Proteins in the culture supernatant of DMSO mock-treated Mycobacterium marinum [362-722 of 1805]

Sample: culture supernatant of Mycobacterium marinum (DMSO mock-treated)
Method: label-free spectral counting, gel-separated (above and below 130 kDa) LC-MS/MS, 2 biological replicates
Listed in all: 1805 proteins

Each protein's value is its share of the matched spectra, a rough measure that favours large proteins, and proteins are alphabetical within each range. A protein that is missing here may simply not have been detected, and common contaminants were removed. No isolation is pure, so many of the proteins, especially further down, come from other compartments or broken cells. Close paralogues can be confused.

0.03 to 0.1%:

| Symbol | Protein name |
| --- | --- |
| accA1 | biotin carboxylase |
| accD1 | Acetyl-/propionyl-CoA carboxylase (Beta subunit) AccD1 |
| accD4_1 | Propionyl-CoA carboxylase beta chain 4 AccD4_1 |
| alc | Probable allantoicase |
| amiC_2 | amidase |
| argS | Arginine--tRNA ligase |
| aroA | 3-phosphoshikimate 1-carboxyvinyltransferase |
| aroB | 3-dehydroquinate synthase |
| aroC | Chorismate synthase |
| asd | Aspartate-semialdehyde dehydrogenase |
| atsA | Arylsulfatase AtsA |
| bcp | thioredoxin-dependent peroxiredoxin |
| bcpB | thioredoxin-dependent peroxiredoxin |
| bphD | 2-hydroxy-6-OXO-6-phenylhexa-2,4-dienoate hydrolase BphD |
| carA | Carbamoyl phosphate synthase small chain |
| cbs | Cystathionine beta-synthase |
| celA | Glucanase |
| cfp2 | Low molecular weight antigen Cfp2 |
| chdC | Coproheme decarboxylase |
| choD | Cholesterol oxidase |
| citE | Citrate (Pro-3s)-lyase (Beta subunit) CitE |
| citE_2 | Citrate lyase beta subunit, CitE_2 |
| clpP1 | ATP-dependent Clp protease proteolytic subunit |
| clpP2 | ATP-dependent Clp protease proteolytic subunit |
| clpX | ATP-dependent Clp protease ATP-binding subunit ClpX |
| cspA | Probable cold shock protein A |
| ctpC | Zinc-exporting P-type ATPase |
| cut1 | Cutinase Cut1 |
| cwsA | Cell wall synthesis protein CwsA |
| cyp147G1 | Cytochrome P450 147G1 Cyp147G1 |
| cysK | L-cysteine desulfhydrase Cds1 |
| cysK1 | Cysteine synthase |
| cysS | Cysteine--tRNA ligase |
| dapA | 4-hydroxy-tetrahydrodipicolinate synthase |
| dapD | 2,3,4,5-tetrahydropyridine-2,6-dicarboxylate N-succinyltransferase |
| deaD | ATP-dependent RNA helicase DeaD |
| dfp | Coenzyme A biosynthesis bifunctional protein CoaBC |
| dnaA | Chromosomal replication initiator protein DnaA |
| drrA | Daunorubicin-DIM-transport ATP-binding protein ABC transporter DrrA |
| dxs1 | 1-deoxy-D-xylulose-5-phosphate synthase |
| eccD5 | ESX-5 secretion system protein EccD5 |
| eccE5 | ESX-5 secretion system protein EccE5 |
| echA16_2 | Enoyl-CoA hydratase, EchA16_2 |
| echA21 | Enoyl-CoA hydratase, EchA21 |
| echA8_7 | Enoyl-CoA hydratase, EchA8_7 |
| echA9 | 3-hydroxyisobutyryl-CoA hydrolase |
| embC | Integral membrane indolylacetylinositol arabinosyltransferase EmbC |
| embR | Transcriptional regulatory protein EmbR |
| ephD | Short-chain dehydrogenase EphD |
| espG1 | ESX-1 secretion-associated protein EspG1 |
| esxG | EsaT-6 like protein EsxG |
| eutC | Ethanolamine ammonia-lyase small subunit |
| fabG1 | 3-oxoacyl-[acyl-carrier-protein] reductase MabA |
| fabG3 | 20-beta-hydroxysteroid dehydrogenase FabG3 |
| fadA6_3 | Acetyl-CoA acetyltransferase FadA6_3 |
| fadD11 | Acyl-CoA synthetase |
| fadD22 | p-hydroxybenzoic acid--AMP ligase FadD22 |
| fadD28 | Long-chain-fatty-acid--AMP ligase FadD28 |
| fadD29 | 4-hydroxyphenylalkanoate adenylyltransferase |
| fadD5 | Long-chain-fatty-acid--CoA ligase FadD13 |
| fadD7 | Fatty-acid-CoA ligase FadD7 |
| fadE17_1 | Acyl-CoA dehydrogenase FadE17_1 |
| fadE18_2 | Acyl-CoA dehydrogenase FadE18_2 |
| fadE20 | Acyl-CoA dehydrogenase FadE20 |
| fadE25_2 | Acyl-CoA dehydrogenase FadE25_2 |
| fbpD | Secreted Mpt51/Mpb51 antigen protein FbpD |
| fgd1 | F420-dependent glucose-6-phosphate dehydrogenase |
| folE | GTP cyclohydrolase 1 |
| ftsH | ATP-dependent zinc metalloprotease FtsH |
| ftsY | Signal recognition particle receptor FtsY |
| gadB | Glutamate decarboxylase |
| galE1 | UDP-glucose 4-epimerase GalE1 |
| galE5 | UDP-glucose 4-epimerase, GalE5 |
| gatA | Glutamyl-tRNA(Gln) amidotransferase subunit A |
| gatB | Aspartyl/glutamyl-tRNA(Asn/Gln) amidotransferase subunit B |
| glf | UDP-galactopyranose mutase |
| glfT | Galactofuranosyltransferase GlfT2 |
| glgP | glycogen phosphorylase |
| glmS | Glutamine--fructose-6-phosphate aminotransferase [isomerizing] |
| glnE | Bifunctional glutamine synthetase adenylyltransferase/adenylyl-removing enzyme |
| glpD2 | Glycerol-3-phosphate dehydrogenase |
| gltD | NADH-dependent glutamate synthase (Small subunit) GltD |
| gnd2 | 6-phosphogluconate dehydrogenase, decarboxylating Gnd2 |
| gpmA | 2,3-bisphosphoglycerate-dependent phosphoglycerate mutase |
| guaA | GMP synthase [glutamine-hydrolyzing] |
| guaB1 | GMP reductase |
| hisC | Histidinol-phosphate aminotransferase |
| hisD | Histidinol dehydrogenase |
| hisS | Histidine--tRNA ligase |
| hpt | Hypoxanthine phosphoribosyltransferase |
| ideR | Iron-dependent repressor IdeR |
| iipB | Mycobacterial invasion and intracellular persistence protein, IipB |
| ilvB1 | Acetolactate synthase |
| ilvB1_2 | acetolactate synthase |
| ilvD | Dihydroxy-acid dehydratase |
| infA | Translation initiation factor IF-1 |
| infC | Translation initiation factor IF-3 |
| iniC | Isoniazid inductible protein IniC |
| ino1 | Myo-inositol-1-phosphate synthase Ino1 |
| ispG | 4-hydroxy-3-methylbut-2-en-1-yl diphosphate synthase (flavodoxin) |
| khpA | RNA-binding protein KhpA |
| leuA | 2-isopropylmalate synthase |
| lipD | Lipase LipD |
| lipN | Lipase/esterase LipN |
| lpdA | NAD(P)H dehydrogenase (quinone) |
| lpqE | Conserved hypothetical lipoprotein LpqE |
| lpqH | 19 kDa lipoprotein antigen LpqH |
| lpqL | Lipoprotein aminopeptidase LpqL |
| lprC | Lipoprotein LprC |
| lprN | MCE-family lipoprotein LprN |
| lysS | Lysine--tRNA ligase |
| mapB | Methionine aminopeptidase |
| mce4C | MCE-family protein Mce4C |
| mce4D | MCE-family protein Mce4D |
| metH | Methionine synthase |
| mmaA5_1 | Methoxy mycolic acid synthase 5 MmaA5_1 |
| MMAR_0007 | Conserved hypothetical membrane protein |
| MMAR_0059 | Transcriptional regulatory protein |
| MMAR_0063 | Oxidoreductase |
| MMAR_0126 | EvbL |
| MMAR_0225 | Conserved hypothetical secreted protein |
| MMAR_0226 | HTH tetR-type domain-containing protein |
| MMAR_0234 | Polyketide cyclase / dehydrase and lipid transport |
| MMAR_0427 | Monoacylglycerol lipase |
| MMAR_0435 | Conserved secretory protein |
| MMAR_0456 | Conserved protein |
| MMAR_0541 | Conserved protein |
| MMAR_0542 | Conserved membrane protein |
| MMAR_0567 | Beta-1,3-glucanase |
| MMAR_0722 | Serine/threonine protein kinase |
| MMAR_0741 | Transmembrane protein |
| MMAR_0791 | Acyl-ACP thioesterase |
| MMAR_0804 | Conserved membrane protein |
| MMAR_0810 | Short-chain type oxidoreductase |
| MMAR_0832 | UPF0336 protein MMAR_0832 |
| MMAR_0893 | Conserved protein |
| MMAR_0894 | Dehydrogenase |
| MMAR_0920 | Nucleotide-binding protein MMAR_0920 |
| MMAR_0954 | Imidazolonepropionase |
| MMAR_0968 | UPF0336 protein MMAR_0968 |
| MMAR_0982 | Protein kinase domain-containing protein |
| MMAR_1067 | Conserved protein |
| MMAR_1112 | Conserved protein |
| MMAR_1143 | Glycosyl hydrolase |
| MMAR_1155 | Conserved protein |
| MMAR_1183 | Methyltransferase |
| MMAR_1216 | Acid phosphatase |
| MMAR_1272 | Conserved protein |
| MMAR_1274 | LytR family transcriptional regulator |
| MMAR_1294 | Transcriptional regulatory protein (Probably TetR-family) |
| MMAR_1344 | Soj/ParA-related protein |
| MMAR_1366 | Conserved ATP-binding protein ABC transporter |
| MMAR_1369 | Hydrolase |
| MMAR_1371 | UPF0182 protein MMAR_1371 |
| MMAR_1402 | PPE family protein |
| MMAR_1426 | Conserved hypothetical secreted protein |
| MMAR_1521 | Conserved protein |
| MMAR_1574 | DUF4267 domain-containing protein |
| MMAR_1606 | Long-chain-fatty-acid--CoA ligase FadD13 |
| MMAR_1643 | Transcriptional regulatory protein (Probably AsnC-family) |
| MMAR_1660 | Conserved ATP-binding protein ABC transporter |
| MMAR_1663 | Methyltransferase type 11 domain-containing protein |
| MMAR_1678 | Conserved hypothetical membrane protein |
| MMAR_1757 | Conserved hypothetical membrane protein |
| MMAR_1809 | Diacylglycerol O-acyltransferase |
| MMAR_1911 | Conserved hypothetical secreted protein |
| MMAR_1930 | Conserved protein |
| MMAR_1973 | Conserved protein |
| MMAR_2031 | Conserved protein |
| MMAR_2146 | DUF1490 domain-containing protein |
| MMAR_2184 | Amino acid decarboxylase |
| MMAR_2213 | Transcriptional regulatory protein |
| MMAR_2266 | Conserved protein |
| MMAR_2267 | Conserved protein |
| MMAR_2268 | Conserved ATP-binding protein ABC transporter |
| MMAR_2287 | Conserved protein |
| MMAR_2294 | Conserved hypothetical secreted protein |
| MMAR_2314 | Phytanoyl-CoA dioxygenase |
| MMAR_2315 | Conserved hypothetical methyltransferase |
| MMAR_2334 | Nucleotidyltransferase |
| MMAR_2394 | Nitroreductase |
| MMAR_2429 | Transcriptional regulatory protein PdtaR |
| MMAR_2503 | Copper transporter MctB |
| MMAR_2517 | PPE family protein, PPE23 |
| MMAR_2523 | ATPase involved in chromosome partitioning (Soj family) |
| MMAR_2526 | Pseudouridine synthase |
| MMAR_2638 | Transcriptional regulatory protein (Probably AcrR-family) |
| MMAR_2646 | Conserved protein |
| MMAR_2692 | Trypsin |
| MMAR_2711 | Hydrolase |
| MMAR_2712 | Conserved membrane protein |
| MMAR_2729 | Oxidoreductase |
| MMAR_2730 | Oxidoreductase |
| MMAR_2750 | Conserved protein |
| MMAR_2773 | Chorismate mutase |
| MMAR_2825 | Conserved protein |
| MMAR_2839 | Immunogenic protein Mpt63 |
| MMAR_2844 | Metal-dependent hydrolase |
| MMAR_2902 | Beta-1,3-glucanase |
| MMAR_2904 | S-adenosyl-L-methionine-dependent methyltransferase |
| MMAR_2921 | Acid stress chaperone HdeA |
| MMAR_2950 | Oxidoreductase |
| MMAR_2953 | Conserved hypothetical secreted protein |
| MMAR_2993 | Conserved membrane protein |
| MMAR_3040 | Short-chain dehydrogenase |
| MMAR_3077 | Conserved membrane protein |
| MMAR_3087 | Conserved protein |
| MMAR_3109 | Dehydrogenase |
| MMAR_3170 | Methyltransferase |
| MMAR_3182 | Conserved protein |
| MMAR_3188 | Pyridoxal phosphate homeostasis protein |
| MMAR_3229 | Conserved protein |
| MMAR_3247 | Conserved protein |
| MMAR_3248 | Conserved protein |
| MMAR_3280 | Putative 4-hydroxy-4-methyl-2-oxoglutarate aldolase |
| MMAR_3301 | Conserved protein |
| MMAR_3344 | Flavoprotein |
| MMAR_3410 | Phosphoenolpyruvate synthase |
| MMAR_3419 | Transcription regulator (LysR family) |
| MMAR_3479 | Two-component sensor histidine kinase |
| MMAR_3480 | Two-component transcriptional regulatory protein |
| MMAR_3493 | Pyridoxamine 5'-phosphate oxidase |
| MMAR_3508 | Conserved hypothetical secreted protein |
| MMAR_3530 | Uncharacterized protein |
| MMAR_3552 | Conserved hypothetical membrane protein |
| MMAR_3558 | Aminotransferase (Adenosylmethionine-8-amino-7-oxononanoate) BioA |
| MMAR_3570 | PE-PGRS family protein |
| MMAR_3601 | ATP-binding protein |
| MMAR_3616 | Conserved protein |
| MMAR_3728 | PE-PGRS family protein, PE_PGRS2 |
| MMAR_3752 | Conserved protein |
| MMAR_3775 | Conserved membrane protein |
| MMAR_3778 | Flavin-dependent oxidoreductase |
| MMAR_4234 | Conserved hypothetical membrane protein |
| MMAR_4284 | Transcriptional regulatory protein |
| MMAR_4546 | Conserved hypothetical oxidoreductase |
| MMAR_4554 | PPE family protein |
| MMAR_4558 | Conserved secreted protein |
| MMAR_4583 | NADPH-dependent FMN reductase-like domain-containing protein |
| MMAR_4623 | Conserved hypothetical penicillin binding protein |
| MMAR_4682 | Cyclase |
| MMAR_4855 | HTH tetR-type domain-containing protein |
| MMAR_4875 | DUF1490 family protein |
| MMAR_4900 | Conserved hypothetical secreted protein |
| MMAR_4912 | Probable aldehyde dehydrogenase |
| MMAR_4919 | Acyl-CoA:diacylglycerol acyltransferase |
| MMAR_4940 | Conserved protein |
| MMAR_4955 | Diacylglycerol O-acyltransferase |
| MMAR_4979 | Conserved hypothetical secreted protein |
| MMAR_5035 | Deazaflavin-dependent nitroreductase |
| MMAR_5065 | Flavin-dependent monooxygenase, oxygenase subunit HsaA |
| MMAR_5067 | Conserved hypothetical secreted protein |
| MMAR_5069 | HTH-type transcriptional repressor KstR |
| MMAR_5087 | Conserved membrane protein |
| MMAR_5159 | Membrane-associated serine protease |
| MMAR_5169 | Anion transporter ATPase |
| MMAR_5182 | Anti-anti-sigma regulatory factor |
| MMAR_5234 | Conserved protein |
| MMAR_5287 | Uncharacterized protein |
| MMAR_5314 | Linear primary-alkylsulfatase |
| MMAR_5349 | Band 7 domain-containing protein |
| MMAR_5352 | Oxidoreductase |
| MMAR_5400 | Conserved protein |
| MMAR_5444 | Conserved membrane protein |
| MMAR_5446 | FtsK domain-containing protein |
| MMAR_5448 | PPE family protein |
| MMAR_5474 | Conserved transmembrane protein |
| mmpL3 | Conserved transmembrane transport protein MmpL3 |
| mmpS5_2 | Conserved transmembrane protein, MmpS5_2 |
| mmsA | methylmalonate-semialdehyde dehydrogenase (CoA acylating) |
| mobA | Probable molybdenum cofactor guanylyltransferase |
| moxR2 | Methanol dehydrogenase transcriptional regulatory protein MoxR2 |
| mpa | Proteasome-associated ATPase |
| mrp | Iron-sulfur cluster carrier protein |
| mtr | NADPH-dependent mycothiol reductase Mtr |
| nirA_2 | assimilatory sulfite reductase (ferredoxin) |
| nrdE | Ribonucleoside-diphosphate reductase |
| nuoC | NADH-quinone oxidoreductase subunit C |
| nuoD | NADH-quinone oxidoreductase subunit D |
| nuoF | NADH-quinone oxidoreductase subunit F |
| nuoI | NADH-quinone oxidoreductase subunit I |
| nusA | Transcription termination/antitermination protein NusA |
| nusG | Transcription termination/antitermination protein NusG |
| papA5 | Phthiocerol/phthiodiolone dimycocerosyl transferase |
| parB | Chromosome partitioning protein ParB |
| pdxT | Pyridoxal 5'-phosphate synthase subunit PdxT |
| pepQ | Cytoplasmic peptidase PepQ |
| pgi | Glucose-6-phosphate isomerase |
| pheT | Phenylalanine--tRNA ligase beta subunit |
| phoP | Two-component system response phosphate regulon transcriptional regulator, PhoP |
| phoY1 | Phosphate-specific transport system accessory protein PhoU |
| pknA | non-specific serine/threonine protein kinase |
| pknB | Serine/threonine-protein kinase PknB |
| pknD | non-specific serine/threonine protein kinase |
| plcB_1 | phospholipase C |
| plsB1 | Acyltransferase, PlsB1 |
| ponA1 | Bifunctional penicillin-binding protein 1A/1B PonA1 |
| porA | Pyruvate:ferredoxin oxidoreductase, PorA, alpha subunit |
| porB | Pyruvate:ferredoxin oxidoreductase PorB, beta subunit |
| ppa | Inorganic pyrophosphatase |
| PPE10 | PPE family protein PPE10 |
| ppgK | Polyphosphate glucokinase PpgK |
| ppsB | Phenolpthiocerol synthesis type-I polyketide synthase PpsB |
| prcB | Proteasome subunit beta |
| proA | Gamma-glutamyl phosphate reductase |
| proC | Pyrroline-5-carboxylate reductase |
| proS | Proline--tRNA ligase |
| prrA | Transcriptional regulatory protein PrrA |
| prrB | histidine kinase |
| psd | Phosphatidylserine decarboxylase proenzyme |
| pstS2 | Phosphate-binding protein |
| purA | Adenylosuccinate synthetase |
| purC | Phosphoribosylaminoimidazole-succinocarboxamide synthase |
| purD | Phosphoribosylamine--glycine ligase |
| purH | Bifunctional purine biosynthesis protein PurH |
| purM | Phosphoribosylformylglycinamidine cyclo-ligase |
| purQ | Phosphoribosylformylglycinamidine synthase subunit PurQ |
| pvdS | ADP/GDP-polyphosphate phosphotransferase |
| pyrE | Orotate phosphoribosyltransferase |
| pyrG | CTP synthase |
| pyrH | Uridylate kinase |
| qcrB | Cytochrome bc1 complex cytochrome b subunit |
| rfbE | O-antigen/lipopolysaccharide transport ATP-binding protein ABC transporter RfbE |
| rhlE | RNA helicase |
| ribBA | Riboflavin biosynthesis protein RibBA |
| ribG | Riboflavin biosynthesis protein RibD |
| rpiB | Ribose-5-phosphate isomerase |
| rplI | Large ribosomal subunit protein bL9 |
| rplP | Large ribosomal subunit protein uL16 |
| rplQ | Large ribosomal subunit protein bL17 |
| rplU | Large ribosomal subunit protein bL21 |
| rplW | Large ribosomal subunit protein uL23 |
| rplX | Large ribosomal subunit protein uL24 |
| rplY | Large ribosomal subunit protein bL25 |
| rpmA | Large ribosomal subunit protein bL27 |
| rpmC | Large ribosomal subunit protein uL29 |
| rpmD | Large ribosomal subunit protein uL30 |
| rpsF | Small ribosomal subunit protein bS6 |
| rpsK | Small ribosomal subunit protein uS11 |
| rpsL | Small ribosomal subunit protein uS12 |
| rpsQ | Small ribosomal subunit protein uS17 |
| rsmH | Ribosomal RNA small subunit methyltransferase H |
| sdhB | succinate dehydrogenase |
| sdhB_1 | Succinate dehydrogenase (Iron-sulfur subunit), SdhB_1 |
| secA2 |  |
| serS | Serine--tRNA ligase |
| ssb | Single-stranded DNA-binding protein |
| sseA | Sulfurtransferase |
| sseC2 | Sulphur metabolism protein, SseC2 |
| sthA | Soluble pyridine nucleotide transhydrogenase |
| tesA | Thioesterase TesA |
| thiC | Phosphomethylpyrimidine synthase |
| thrC | Threonine synthase |
| thrS | Threonine--tRNA ligase |
| trpB | Tryptophan synthase beta chain |
| trpS | Tryptophan--tRNA ligase |
| ung | Uracil-DNA glycosylase |
| uvrA | UvrABC system protein A |
| valS | Valine--tRNA ligase |
| whiA | Probable cell division protein WhiA |
| yrbE1B | Conserved hypothetical integral membrane protein YrbE1B |